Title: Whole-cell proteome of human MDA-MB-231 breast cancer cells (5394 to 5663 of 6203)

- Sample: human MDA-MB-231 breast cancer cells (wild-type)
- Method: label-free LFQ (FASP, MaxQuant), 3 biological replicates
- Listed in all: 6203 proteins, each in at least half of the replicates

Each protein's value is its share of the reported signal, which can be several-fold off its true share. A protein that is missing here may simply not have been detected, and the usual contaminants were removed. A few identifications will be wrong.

DNA polymerase subunit gamma-1 (POLG): 2.5 ppm; Transmembrane protein 161A (TMEM161A): 2.5 ppm; Inositol polyphosphate-4-phosphatase type I A (INPP4A): 2.5 ppm; Torsin-3A (TOR3A): 2.5 ppm; Mitochondrial outer membrane protein SLC25A46 (SLC25A46): 2.5 ppm; COMM domain-containing protein 6 (COMMD6): 2.5 ppm; F-box/LRR-repeat protein 15 (FBXL15): 2.5 ppm; Taperin (TPRN): 2.5 ppm; Queuine tRNA-ribosyltransferase accessory subunit 2 (QTRT2): 2.5 ppm; Spatacsin (SPG11): 2.5 ppm; Protein UXT (UXT): 2.5 ppm; tRNA-splicing endonuclease subunit Sen15 (TSEN15): 2.5 ppm; Phosphoglycerate kinase 2 (PGK2): 2.5 ppm; DNA repair endonuclease XPF (ERCC4): 2.5 ppm; BLOC-2 complex member HPS3 (HPS3): 2.5 ppm; Activating transcription factor 7-interacting protein 1 (ATF7IP): 2.5 ppm, seen in 2 of 3; Lysine-specific demethylase PHF2 (PHF2): 2.5 ppm; Serine/threonine-protein kinase VRK2 (VRK2): 2.5 ppm; WW domain-binding protein 4 (WBP4): 2.5 ppm; Lambda-crystallin homolog (CRYL1): 2.5 ppm; Tetraspanin-15 (TSPAN15): 2.5 ppm; CDC42 small effector protein 1 (CDC42SE1): 2.5 ppm.
Ubiquitin carboxyl-terminal hydrolase 40 (USP40): 2.5 ppm; 1-acyl-sn-glycerol-3-phosphate acyltransferase gamma (AGPAT3): 2.5 ppm; Protein phosphatase PTC7 homolog (PPTC7): 2.5 ppm, seen in 2 of 3; Integrator complex subunit 8 (INTS8): 2.5 ppm; Anthrax toxin receptor 1 (ANTXR1): 2.5 ppm; Uncharacterized protein C3orf38 (C3orf38): 2.5 ppm; Probable thioesterase PNKD (PNKD): 2.5 ppm; DNA dC->dU-editing enzyme APOBEC-3B (APOBEC3B/APOBEC3A): 2.4 ppm; Ataxin-7-like protein 3B (ATXN7L3B): 2.4 ppm; Etoposide-induced protein 2.4 homolog (EI24): 2.4 ppm; AP-4 complex subunit sigma-1 (AP4S1): 2.4 ppm; Phosphatidylinositol 3-kinase regulatory subunit alpha (PIK3R1): 2.4 ppm; Vesicle transport protein SFT2C (SFT2D3): 2.4 ppm; DNA-directed RNA polymerases I, II, and III subunit RPABC2 (POLR2F): 2.4 ppm, seen in 2 of 3; SEC14-like protein 2 (SEC14L2): 2.4 ppm; Dymeclin (DYM): 2.4 ppm; Small EDRK-rich factor 2 (SERF2): 2.4 ppm; P2X purinoceptor 4 (P2RX4): 2.4 ppm; Cell cycle checkpoint protein RAD1 (RAD1): 2.4 ppm; Major facilitator superfamily domain-containing protein 6 (MFSD6): 2.4 ppm; Kunitz-type protease inhibitor 2 (SPINT2): 2.4 ppm; ERBB receptor feedback inhibitor 1 (ERRFI1): 2.4 ppm.
Cytoplasmic polyadenylation element-binding protein 4 (CPEB4/CPEB3): 2.4 ppm; NTF2-related export protein 1 (NXT1): 2.4 ppm; Transcription initiation factor IIB (GTF2B): 2.4 ppm; Dol-P-Man:Man(5)GlcNAc(2)-PP-Dol alpha-1,3-mannosyltransferase (ALG3): 2.4 ppm; tRNA dimethylallyltransferase (TRIT1): 2.4 ppm, seen in 2 of 3; N-acetylgalactosamine-6-sulfatase (GALNS): 2.4 ppm; Rhotekin (RTKN): 2.4 ppm; Transcription elongation factor A protein-like 4 (TCEAL4/TCEAL2): 2.4 ppm; Phospholipid-transporting ATPase IF (ATP11B): 2.4 ppm; G patch domain-containing protein 1 (GPATCH1): 2.4 ppm; PAN2-PAN3 deadenylation complex catalytic subunit PAN2 (PAN2): 2.4 ppm; Ras-related protein Rab-27B (RAB27B): 2.4 ppm; DNA-directed RNA polymerase III subunit RPC3 (POLR3C): 2.4 ppm, seen in 2 of 3; DNA replication complex GINS protein PSF2 (GINS2): 2.4 ppm; Neuralized-like protein 4 (NEURL4): 2.4 ppm; Growth factor receptor-bound protein 10 (GRB10): 2.4 ppm; Tyrosine-protein kinase Fyn (FYN): 2.4 ppm; Histone acetyltransferase KAT5 (KAT5): 2.4 ppm, seen in 2 of 3; Multiple myeloma tumor-associated protein 2 (MMTAG2): 2.4 ppm; Formin-binding protein 4 (FNBP4): 2.4 ppm; 2-(3-amino-3-carboxypropyl)histidine synthase subunit 1 (DPH1): 2.4 ppm; Sarcosine dehydrogenase, mitochondrial (SARDH): 2.4 ppm, seen in 2 of 3.
SRSF protein kinase 2 (SRPK2): 2.4 ppm; Heat shock-related 70 kDa protein 2 (HSPA2): 2.4 ppm; Calmodulin-regulated spectrin-associated protein 1 (CAMSAP1): 2.4 ppm; DNA repair protein complementing XP-A cells (XPA): 2.4 ppm; Tetratricopeptide repeat protein 39C (TTC39C): 2.4 ppm; Retinoblastoma-like protein 1 (RBL1): 2.4 ppm; Endoribonuclease YbeY (YBEY): 2.4 ppm; E3 ubiquitin-protein transferase MAEA (MAEA): 2.4 ppm; Surfeit locus protein 2 (SURF2): 2.4 ppm; Coronin-1A (CORO1A): 2.3 ppm; Uridine-cytidine kinase 1 (UCK1): 2.3 ppm; Centrosomal protein of 131 kDa (CEP131): 2.3 ppm; Peptidyl-prolyl cis-trans isomerase FKBP11 (FKBP11): 2.3 ppm; Eukaryotic translation initiation factor 1b (EIF1B): 2.3 ppm, seen in 2 of 3; Polycystin-2 (PKD2): 2.3 ppm; Zinc finger CCCH-type with G patch domain-containing protein (ZGPAT): 2.3 ppm; Transmembrane protein 120A (TMEM120A): 2.3 ppm; Adhesion G-protein coupled receptor G1 (ADGRG1): 2.3 ppm; Trafficking protein particle complex subunit 2B (TRAPPC2B/TRAPPC2): 2.3 ppm; Mitogen-activated protein kinase kinase kinase 4 (MAP3K4): 2.3 ppm; Gamma-aminobutyric acid receptor-associated protein-like 2 (GABARAPL2): 2.3 ppm; Histone-lysine N-methyltransferase ASH1L (ASH1L): 2.3 ppm, seen in 2 of 3.
STE20-related kinase adapter protein alpha (STRADA): 2.3 ppm; Zinc finger protein 280C (ZNF280C): 2.3 ppm; Beta-1,3-glucosyltransferase (B3GLCT): 2.3 ppm; Cerebral cavernous malformations 2 protein (CCM2): 2.3 ppm; Volume-regulated anion channel subunit LRRC8C (LRRC8C): 2.3 ppm; General transcription factor 3C polypeptide 3 (GTF3C3): 2.3 ppm; Protein S100-A8 (S100A8): 2.3 ppm; Melanoma-associated antigen C2 (MAGEC2): 2.3 ppm; Oxysterol-binding protein-related protein 6 (OSBPL6): 2.3 ppm; Probable ATP-dependent RNA helicase DDX60-like (DDX60L): 2.3 ppm; Iron-sulfur cluster assembly 2 homolog, mitochondrial (ISCA2): 2.3 ppm; Atrophin-1 (ATN1): 2.3 ppm, seen in 2 of 3; Protein O-mannosyl-transferase 1 (POMT1): 2.3 ppm; Protein KIBRA (WWC1): 2.3 ppm; Guanine nucleotide exchange factor for Rab-3A (RAB3IL1): 2.3 ppm; Hamartin (TSC1): 2.3 ppm; Ankyrin repeat and MYND domain-containing protein 2 (ANKMY2): 2.3 ppm; Centromere protein T (CENPT): 2.3 ppm; Protein-associating with the carboxyl-terminal domain of ezrin (SCYL3): 2.3 ppm, seen in 2 of 3; SLIT-ROBO Rho GTPase-activating protein 1 (SRGAP1): 2.3 ppm; Gem-associated protein 2 (GEMIN2): 2.3 ppm; Mitogen-activated protein kinase kinase kinase 6 (MAP3K6): 2.3 ppm.
Zinc finger and SCAN domain-containing protein 18 (ZSCAN18): 2.3 ppm, seen in 2 of 3; Integrator complex subunit 11 (INTS11): 2.3 ppm; Lysophosphatidic acid phosphatase type 6 (ACP6): 2.3 ppm; Ras-related protein Rab-3D (RAB3D): 2.3 ppm; Ubiquitin carboxyl-terminal hydrolase BAP1 (BAP1): 2.3 ppm; Histone-lysine N-methyltransferase 2B (KMT2B): 2.3 ppm; Biogenesis of lysosome-related organelles complex 1 subunit 1 (BLOC1S1): 2.3 ppm; Bromodomain adjacent to zinc finger domain protein 2A (BAZ2A): 2.2 ppm; Ubiquitin carboxyl-terminal hydrolase 28 (USP28): 2.2 ppm; Target of rapamycin complex subunit LST8 (MLST8): 2.2 ppm; Lon protease homolog 2, peroxisomal (LONP2): 2.2 ppm; TBC1 domain family member 20 (TBC1D20): 2.2 ppm; Histone acetyltransferase KAT8 (KAT8): 2.2 ppm; Calcium release-activated calcium channel protein 1 (ORAI1): 2.2 ppm; Endothelin-converting enzyme 2 (ECE2): 2.2 ppm; Biorientation of chromosomes in cell division protein 1 (BOD1): 2.2 ppm; Putative pre-mRNA-splicing factor ATP-dependent RNA helicase DHX32 (DHX32): 2.2 ppm; HAUS augmin-like complex subunit 1 (HAUS1): 2.2 ppm; TCF3 fusion partner (TFPT): 2.2 ppm; Phospholipase D2 (PLD2): 2.2 ppm; Tumor necrosis factor receptor superfamily member 3 (LTBR): 2.2 ppm; Ubiquitin carboxyl-terminal hydrolase 32 (USP32): 2.2 ppm.
Iron-sulfur cluster co-chaperone protein HscB (HSCB): 2.2 ppm; Mediator of RNA polymerase II transcription subunit 29 (MED29): 2.2 ppm; Mothers against decapentaplegic homolog 4 (SMAD4): 2.2 ppm; Cell division control protein 45 homolog (CDC45): 2.2 ppm, seen in 2 of 3; Death-associated protein kinase 3 (DAPK3): 2.2 ppm; Dephospho-CoA kinase domain-containing protein (DCAKD): 2.2 ppm; Transmembrane protein 69 (TMEM69): 2.2 ppm; E3 SUMO-protein ligase PIAS1 (PIAS1): 2.2 ppm; DNA replication complex GINS protein PSF3 (GINS3): 2.2 ppm; Epididymis-specific alpha-mannosidase (MAN2B2): 2.2 ppm; Neurensin-2 (NRSN2): 2.2 ppm; Zinc finger X-chromosomal protein (ZFX/ZFY): 2.2 ppm; Golgi phosphoprotein 3-like (GOLPH3L): 2.2 ppm; Aldehyde dehydrogenase family 3 member B1 (ALDH3B1): 2.2 ppm; Calmin (CLMN): 2.2 ppm; Zinc finger protein 592 (ZNF592): 2.2 ppm; Phosphatidylinositol 4-kinase type 2-beta (PI4K2B): 2.1 ppm; Kelch-like protein 11 (KLHL11): 2.1 ppm; Ubiquitin domain-containing protein 1 (UBTD1): 2.1 ppm; Ubiquitin carboxyl-terminal hydrolase 36 (USP36): 2.1 ppm; Ribosomal protein eL22-like (RPL22L1): 2.1 ppm; Ribonuclease T2 (RNASET2): 2.1 ppm.
Methyltransferase-like 26 (METTL26): 2.1 ppm, seen in 2 of 3; Calcium uniporter regulatory subunit MCUb, mitochondrial (MCUB): 2.1 ppm; NmrA-like family domain-containing protein 1 (NMRAL1): 2.1 ppm; CREB-regulated transcription coactivator 1 (CRTC1): 2.1 ppm; Alpha- and gamma-adaptin-binding protein p34 (AAGAB): 2.1 ppm; Calpain-15 (CAPN15): 2.1 ppm; Tetratricopeptide repeat protein 17 (TTC17): 2.1 ppm; Transcription factor Dp-1 (TFDP1): 2.1 ppm; E3 ubiquitin-protein ligase RNF5 (RNF5): 2.1 ppm; Transmembrane protein 230 (TMEM230): 2.1 ppm; Protein Aster-B (GRAMD1B): 2.1 ppm; NAD-dependent protein deacetylase sirtuin-3, mitochondrial (SIRT3): 2.1 ppm, seen in 2 of 3; Intraflagellar transport protein 27 homolog (IFT27): 2.1 ppm; F-box/WD repeat-containing protein 11 (FBXW11/BTRC): 2.1 ppm; Dipeptidyl peptidase 1 (CTSC): 2.1 ppm, seen in 2 of 3; Calcium/calmodulin-dependent protein kinase kinase 2 (CAMKK2): 2.1 ppm; DGAT1/2-independent enzyme synthesizing storage lipids (TMEM68): 2.1 ppm; Protein piccolo (PCLO): 2.1 ppm; Mediator of RNA polymerase II transcription subunit 31 (MED31): 2.1 ppm; B-cell lymphoma 3 protein (BCL3): 2.1 ppm; F-box/LRR-repeat protein 12 (FBXL12): 2.1 ppm; Kita-kyushu lung cancer antigen 1 (CT83): 2.1 ppm.
Bone morphogenetic protein receptor type-2 (BMPR2): 2.1 ppm; Trafficking protein particle complex subunit 1 (TRAPPC1): 2.1 ppm; Serine/threonine-protein kinase RIO3 (RIOK3): 2.1 ppm; Delta-1-pyrroline-5-carboxylate dehydrogenase, mitochondrial (ALDH4A1): 2.1 ppm; Nitric oxide synthase, inducible (NOS2): 2.1 ppm, seen in 2 of 3; Autophagy-related protein 2 homolog B (ATG2B): 2.1 ppm; 3-keto-steroid reductase/17-beta-hydroxysteroid dehydrogenase 7 (HSD17B7): 2.1 ppm; Terminal nucleotidyltransferase 4B (TENT4B): 2.1 ppm; Protein C-ets-1 (ETS1): 2.1 ppm; Tumor necrosis factor ligand superfamily member 10 (TNFSF10): 2.1 ppm; Serum response factor (SRF): 2.1 ppm; 2-hydroxyacyl-CoA lyase 1 (HACL1): 2 ppm, seen in 2 of 3; Sphingomyelin phosphodiesterase 2 (SMPD2): 2 ppm; Transcription termination factor 2 (TTF2): 2 ppm; Protein TMEPAI (PMEPA1): 2 ppm; Required for meiotic nuclear division protein 1 homolog (RMND1): 2 ppm; Synaptojanin-2-binding protein (SYNJ2BP): 2 ppm; Cell migration-inducing and hyaluronan-binding protein (CEMIP): 2 ppm; GTP-binding protein 8 (GTPBP8): 2 ppm; Cyclin-L2 (CCNL2): 2 ppm; Activin receptor type-1 (ACVR1): 2 ppm; Biotin--protein ligase (HLCS): 2 ppm.
C2 domain-containing protein 5 (C2CD5): 2 ppm; Mitochondrial import inner membrane translocase subunit Tim10 B (TIMM10B): 2 ppm; Probable ribonuclease ZC3H12C (ZC3H12C): 2 ppm, seen in 2 of 3; Evolutionarily conserved signaling intermediate in Toll pathway, mitochondrial (ECSIT): 2 ppm; ER membrane protein complex subunit 9 (EMC9): 2 ppm; Elongin-A (ELOA): 2 ppm; Mitochondrial import inner membrane translocase subunit Tim22 (TIMM22): 2 ppm; Protein HEG homolog 1 (HEG1): 2 ppm; Serine/threonine-protein kinase Nek6 (NEK6): 2 ppm; Non-receptor tyrosine-protein kinase TYK2 (TYK2): 2 ppm; UL16-binding protein 2 (ULBP2/RAET1G/RAET1L): 2 ppm; Tumor protein p63-regulated gene 1-like protein (TPRG1L): 2 ppm; Golgi apparatus membrane protein TVP23 homolog B (TVP23B/TVP23C): 2 ppm, seen in 2 of 3; Protein arginine methyltransferase NDUFAF7, mitochondrial (NDUFAF7): 2 ppm; Centrosomal protein of 44 kDa (CEP44): 2 ppm; RNA polymerase I-specific transcription initiation factor RRN3 (RRN3): 2 ppm; NEDD4-like E3 ubiquitin-protein ligase WWP1 (WWP1): 2 ppm; Dual specificity protein kinase CLK1 (CLK1): 2 ppm; Stromal cell-derived factor 2-like protein 1 (SDF2L1): 2 ppm; Peroxisomal membrane protein 2 (PXMP2): 2 ppm; Fanconi anemia group G protein (FANCG): 2 ppm; Nuclear receptor-binding factor 2 (NRBF2): 2 ppm.
Kinesin light chain 3 (KLC3): 2 ppm; Protein SCO2 homolog, mitochondrial (SCO2): 2 ppm; Very low-density lipoprotein receptor (VLDLR): 2 ppm; CDGSH iron-sulfur domain-containing protein 3, mitochondrial (CISD3): 2 ppm; Tudor-interacting repair regulator protein (NUDT16L1): 2 ppm; Protein N-terminal glutamine amidohydrolase (NTAQ1): 2 ppm; AP-4 complex accessory subunit RUSC1 (RUSC1): 1.9 ppm, seen in 2 of 3; Dysbindin (DTNBP1): 1.9 ppm; Stress-associated endoplasmic reticulum protein 2 (SERP2/SERP1): 1.9 ppm; Probable helicase with zinc finger domain (HELZ): 1.9 ppm; Leucine-rich repeat protein 1 (LRR1): 1.9 ppm; 7-methylguanosine phosphate-specific 5'-nucleotidase (NT5C3B): 1.9 ppm; RNA polymerase II subunit A C-terminal domain phosphatase (CTDP1): 1.9 ppm; Myotubularin-related protein 13 (SBF2): 1.9 ppm; Rhophilin-2 (RHPN2): 1.9 ppm; Reticulon-4 receptor-like 2 (RTN4RL2): 1.9 ppm; Zinc finger protein 143 (ZNF143/ZNF76): 1.9 ppm; Transmembrane protein 243 (TMEM243): 1.9 ppm; Sodium-dependent multivitamin transporter (SLC5A6): 1.9 ppm; Protein DPCD (DPCD): 1.9 ppm; DNA polymerase epsilon subunit 2 (POLE2): 1.9 ppm; FAD-dependent oxidoreductase domain-containing protein 2 (FOXRED2): 1.9 ppm, seen in 2 of 3.
Transmembrane protein 127 (TMEM127): 1.9 ppm; Protein adenylyltransferase SelO, mitochondrial (SELENOO): 1.9 ppm; Protein CASC3 (CASC3): 1.9 ppm; Copine-8 (CPNE8): 1.9 ppm, seen in 2 of 3; CREB-binding protein (CREBBP): 1.9 ppm; GPN-loop GTPase 2 (GPN2): 1.9 ppm; Alpha-N-acetylglucosaminidase (NAGLU): 1.9 ppm; Transmembrane and coiled-coil domain protein 3 (TMCC3): 1.9 ppm; Retinitis pigmentosa 9 protein (RP9): 1.9 ppm; Vesicle transport through interaction with t-SNAREs homolog 1A (VTI1A): 1.9 ppm; Double-stranded RNA-binding protein Staufen homolog 2 (STAU2): 1.9 ppm; BLOC-1-related complex subunit 7 (BORCS7): 1.9 ppm; Protein O-mannose kinase (POMK): 1.9 ppm; F-box only protein 22 (FBXO22): 1.9 ppm; BAG family molecular chaperone regulator 1 (BAG1): 1.9 ppm; Acid sphingomyelinase-like phosphodiesterase 3b (SMPDL3B): 1.9 ppm; Mevalonate kinase (MVK): 1.9 ppm; E3 SUMO-protein ligase ZNF451 (ZNF451): 1.9 ppm; A-kinase anchor protein 11 (AKAP11): 1.8 ppm; Checkpoint protein HUS1 (HUS1): 1.8 ppm; Prolyl endopeptidase-like (PREPL): 1.8 ppm; RecQ-mediated genome instability protein 1 (RMI1): 1.8 ppm.
A-kinase anchor protein 12 (AKAP12): 1.8 ppm; Guanine nucleotide-binding protein subunit beta-like protein 1 (GNB1L): 1.8 ppm; Son of sevenless homolog 1 (SOS1): 1.8 ppm; Cytoplasmic protein NCK2 (NCK2): 1.8 ppm; Serine/threonine-protein kinase SIK3 (SIK3): 1.8 ppm; DNA repair and recombination protein RAD54B (RAD54B): 1.8 ppm.